LPE 20:4 (entries 1 to 159 of 318)

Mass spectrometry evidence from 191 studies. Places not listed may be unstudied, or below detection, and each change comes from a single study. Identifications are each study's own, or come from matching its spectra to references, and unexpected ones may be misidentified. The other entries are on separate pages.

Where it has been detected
- blood plasma (Homo sapiens) | 30 studies
- liver (Mus musculus) | 20 studies
- blood plasma (Mus musculus) | 13 studies
- blood serum (Homo sapiens) | 10 studies
- blood serum (Mus musculus) | 6 studies
- heart (Mus musculus) | 4 studies
- kidney (Mus musculus) | 4 studies
- cerebral cortex (Mus musculus) | 4 studies
- feces (Homo sapiens) | 3 studies
- brain (Mus musculus) | 3 studies
- skeletal muscle (Mus musculus) | 3 studies
- retina (Mus musculus) | 3 studies
- sciatic nerve (Mus musculus) | 3 studies
- lung (Mus musculus) | 3 studies
- blood plasma (Rattus norvegicus) | 3 studies
- blood serum (Canis lupus familiaris) | 2 studies
- breast cancer cell lines (Homo sapiens) | 2 studies
- kidney cancer cell lines (Homo sapiens) | 2 studies
- liver cancer cell lines (Homo sapiens) | 2 studies
- stomach cancer cell lines (Homo sapiens) | 2 studies
- thyroid cancer cells (Homo sapiens) | 2 studies
- urinary tract cancer cells (Homo sapiens) | 2 studies
- white adipose tissue (Homo sapiens) | 2 studies
- Huh-7 Lok cells (Homo sapiens) | 2 studies
- liver (Homo sapiens) | 2 studies
- umbilical cord blood plasma (Homo sapiens) | 2 studies
- A549 cells (Homo sapiens) | 2 studies
- left ventricle (Homo sapiens) | 2 studies
- ear skin (Mus musculus) | 2 studies
- cecal contents (Mus musculus) | 2 studies
- basal ganglia (Mus musculus) | 2 studies
- cerebellum (Mus musculus) | 2 studies
- hippocampus (Mus musculus) | 2 studies
- hypothalamus (Mus musculus) | 2 studies
- medulla (Mus musculus) | 2 studies
- midbrain (Mus musculus) | 2 studies
- olfactory bulb (Mus musculus) | 2 studies
- pons (Mus musculus) | 2 studies
- thalamus (Mus musculus) | 2 studies
- spinal cord (Mus musculus) | 2 studies
- CD8+ T cells (Mus musculus) | 2 studies
- cerebrum (Mus musculus) | 2 studies
- right ventricle (Ovis aries) | 2 studies
- colon (Rattus norvegicus) | 2 studies
- eggs (Aedes albopictus) | 1 study
- bulb (Allium sativum) | 1 study
- duodenum (Canis lupus familiaris) | 1 study
- ileum (Canis lupus familiaris) | 1 study
- blood plasma (Canis lupus familiaris) | 1 study
- 1771 cells (Canis lupus familiaris) | 1 study
- 17CM98 cells (Canis lupus familiaris) | 1 study
- Abram cells (Canis lupus familiaris) | 1 study
- Angus cells (Canis lupus familiaris) | 1 study
- Bliley cells (Canis lupus familiaris) | 1 study
- C2 cells (Canis lupus familiaris) | 1 study
- CML10C2 cells (Canis lupus familiaris) | 1 study
- CML6M cells (Canis lupus familiaris) | 1 study
- CMT12 cells (Canis lupus familiaris) | 1 study
- CMT27 cells (Canis lupus familiaris) | 1 study
- CTAC cells (Canis lupus familiaris) | 1 study
- Cindy-HSA cells (Canis lupus familiaris) | 1 study
- D17 cells (Canis lupus familiaris) | 1 study
- DH82 cells (Canis lupus familiaris) | 1 study
- Den-HSA cells (Canis lupus familiaris) | 1 study
- Gracie cells (Canis lupus familiaris) | 1 study
- HMPOS cells (Canis lupus familiaris) | 1 study
- Jones cells (Canis lupus familiaris) | 1 study
- Kinsey cells (Canis lupus familiaris) | 1 study
- McKinley cells (Canis lupus familiaris) | 1 study
- Moresco cells (Canis lupus familiaris) | 1 study
- Nike cells (Canis lupus familiaris) | 1 study
- OS24 cells (Canis lupus familiaris) | 1 study
- OSA8 cells (Canis lupus familiaris) | 1 study
- PARKS cells (Canis lupus familiaris) | 1 study
- SB cells (Canis lupus familiaris) | 1 study
- STSA-1 cells (Canis lupus familiaris) | 1 study
- Tyler1 cells (Canis lupus familiaris) | 1 study
- Tyler2 cells (Canis lupus familiaris) | 1 study
- Yamane cells (Canis lupus familiaris) | 1 study
- skeletal muscle (Danio rerio) | 1 study
- larva (Danio rerio) | 1 study
- autonomic ganglia cancer cell lines (Homo sapiens) | 1 study
- biliary tract cancer cell lines (Homo sapiens) | 1 study
- bone cancer cell lines (Homo sapiens) | 1 study
- central nervous system cancer cell lines (Homo sapiens) | 1 study
- endometrium cancer cell lines (Homo sapiens) | 1 study
- haematopoietic and lymphoid cancer cell lines (Homo sapiens) | 1 study
- large intestine cancer cell lines (Homo sapiens) | 1 study
- lung cancer cell lines (Homo sapiens) | 1 study
- esophagus cancer cell lines (Homo sapiens) | 1 study
- ovary cancer cell lines (Homo sapiens) | 1 study
- pancreas cancer cell lines (Homo sapiens) | 1 study
- pleura cancer cell lines (Homo sapiens) | 1 study
- prostate cancer cell lines (Homo sapiens) | 1 study
- salivary gland cancer cell lines (Homo sapiens) | 1 study
- skin cancer cell lines (Homo sapiens) | 1 study
- soft tissue cancer cell lines (Homo sapiens) | 1 study
- upper aerodigestive tract cancer cell lines (Homo sapiens) | 1 study
- HEK293 cells (Homo sapiens) | 1 study
- MDA-MB-468 cells (Homo sapiens) | 1 study
- urine (Homo sapiens) | 1 study
- HL-60 cells (Homo sapiens) | 1 study
- dried blood spots (Homo sapiens) | 1 study
- Huh7 cells (Homo sapiens) | 1 study
- GSC 8-11 cells (Homo sapiens) | 1 study
- pancreatic cyst fluid (Homo sapiens) | 1 study
- skeletal muscle (Homo sapiens) | 1 study
- muscle (Homo sapiens) | 1 study
- AML cell lines (Homo sapiens) | 1 study
- B-cell ALL cell lines (Homo sapiens) | 1 study
- B-cell lymphoma cell lines (Homo sapiens) | 1 study
- CML cell lines (Homo sapiens) | 1 study
- Ewing sarcoma cell lines (Homo sapiens) | 1 study
- T-cell ALL cell lines (Homo sapiens) | 1 study
- T-cell lymphoma cell lines (Homo sapiens) | 1 study
- bile duct cancer cell lines (Homo sapiens) | 1 study
- chondrosarcoma cell lines (Homo sapiens) | 1 study
- colorectal cancer cell lines (Homo sapiens) | 1 study
- endometrial cancer cell lines (Homo sapiens) | 1 study
- esophageal cancer cell lines (Homo sapiens) | 1 study
- glioma cells (Homo sapiens) | 1 study
- other leukemia cell lines (Homo sapiens) | 1 study
- Burkitt lymphoma cell lines (Homo sapiens) | 1 study
- diffuse large B-cell lymphoma cell lines (Homo sapiens) | 1 study
- Hodgkin lymphoma cell lines (Homo sapiens) | 1 study
- medulloblastoma cell lines (Homo sapiens) | 1 study
- melanoma cell lines (Homo sapiens) | 1 study
- multiple myeloma cells (Homo sapiens) | 1 study
- neuroblastoma cell lines (Homo sapiens) | 1 study
- osteosarcoma cell lines (Homo sapiens) | 1 study
- ovarian cancer cell lines (Homo sapiens) | 1 study
- pancreatic cancer cell lines (Homo sapiens) | 1 study
- soft tissue sarcoma cells (Homo sapiens) | 1 study
- upper aerodigestive cancer cells (Homo sapiens) | 1 study
- K562 cells (Homo sapiens) | 1 study
- iPSC-derived cardiomyocytes (Homo sapiens) | 1 study
- tongue (Homo sapiens) | 1 study
- dedifferentiated liposarcoma cells (Homo sapiens) | 1 study
- subcutaneous adipose tissue (Homo sapiens) | 1 study
- visceral adipose tissue (Homo sapiens) | 1 study
- esophagus (Homo sapiens) | 1 study
- prostate (Homo sapiens) | 1 study
- 22Rv1 cells (Homo sapiens) | 1 study
- hepatocytes (Homo sapiens) | 1 study
- cord blood plasma (Homo sapiens) | 1 study
- HOG cells (Homo sapiens) | 1 study
- brain organoids (Homo sapiens) | 1 study
- saliva (Homo sapiens) | 1 study
- adipose stem cells (Homo sapiens) | 1 study
- HEK293T cells (Homo sapiens) | 1 study
- thyroid (Homo sapiens) | 1 study
- A375 cells (Homo sapiens) | 1 study
- A549 cells (Homo sapiens with Rickettsia parkeri) | 1 study
- hippocampus (Homo sapiens) | 1 study
- HCT116 spheroids (Homo sapiens) | 1 study
- HT-29 spheroids (Homo sapiens) | 1 study
- MDA-MB-231 cells (Homo sapiens) | 1 study
- aortic valve (Homo sapiens) | 1 study
- U2OS cells (Homo sapiens) | 1 study